Title: Non-esterified oxylipins and related lipid mediators in plasma of adults with non-alcoholic fatty liver disease

Fasting blood was drawn from obese adults with biopsy-confirmed non-alcoholic fatty liver disease in the two weeks before bariatric surgery. Free (non-esterified) oxylipins were measured by targeted liquid chromatography–tandem mass spectrometry. Oxylipins are oxidised products of polyunsaturated fatty acids such as linoleic, alpha-linolenic, arachidonic, eicosapentaenoic and docosahexaenoic acid. They are made by cyclooxygenases, lipoxygenases and cytochrome P450 epoxygenases, and soluble epoxide hydrolase converts the epoxides into vicinal diols.

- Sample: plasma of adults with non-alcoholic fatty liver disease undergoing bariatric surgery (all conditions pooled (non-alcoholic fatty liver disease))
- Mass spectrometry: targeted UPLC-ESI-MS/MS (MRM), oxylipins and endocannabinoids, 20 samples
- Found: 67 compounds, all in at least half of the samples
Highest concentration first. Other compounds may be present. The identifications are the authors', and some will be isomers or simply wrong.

12,13-Epoxy-11-oxo-9-octadecenoic acid; 15,16-DiHODE; 13-HODE; 9-HODE; 17,18-DiHETE; 12,13-DiHOME; 15-OxoETE; 9,10-DiHOME; 14,15-DiHETrE; 15,16-EpODE; 5-OxoETE; 9,10-Dihydroxystearic acid; 14-HDHA; 10-Nitrooleic acid; 12-HETE; 15-HETE; 5,6,15-Trihydroxyeicosa-7,9,11,13-tetraenoic acid; 9-OxoODE; 17-HDHA; 19,20-DiHDPA; 9-Nitrooleic acid; 11,12-DiHETrE; 20-HETE; Prostaglandin F2alpha; 13-OxoODE; 10-Nitrolinoleic acid; 5-HETE; 12,13-EpOME; 4-HDHA.
9,10-Epoxystearic acid; 14,15-DiHETE; 9,12,13-Trihydroxyoctadec-10-enoic acid; 9,10-EpOME; 18-(3-Ethyloxiran-2-yl)octadeca-4,7,10,13,16-pentaenoic acid; 8-HETE; 9,10-EpODE; 5-HEPE; 14,15-EpETE; 16,17-EpDPE; 8,9-EET; 13-HOTrE; 11-HETE; 8,15-DiHETE; 9-HOTrE; 17,18-EpETE; TXB2; 8,9-DiHETrE; 15-Keto-prostaglandin E2; 12,13-DiHODE; 5,15-DiHETE; 15-Deoxy-delta-12,14-prostaglandin J2; 9-HETE; 11,12-EpETE; 6-Keto-prostaglandin F1alpha; 5,6-DiHETrE; Prostaglandin E2; Prostaglandin E1; 11-Hydroxy-14,15-EET.
12,13-EpODE; 9-HEPE; 9,10-DiHODE; 12-HEPE; LTB4; 15-HEPE; 11,12-EET; 6-trans-Leukotriene B4; Leukotriene B5.

Linoleic acid products lead the list, including 13-HODE, 9-HODE and the soluble epoxide hydrolase diols 12,13- and 9,10-DiHOME, alongside the alpha-linolenic acid diol 15,16-DiHODE. This fits linoleic acid being the most plentiful polyunsaturated fatty acid in human blood. Arachidonic acid-derived prostaglandins and leukotrienes such as prostaglandin E2 and LTB4 sit near the bottom of the list, as expected for potent, short-lived signalling lipids in circulating plasma.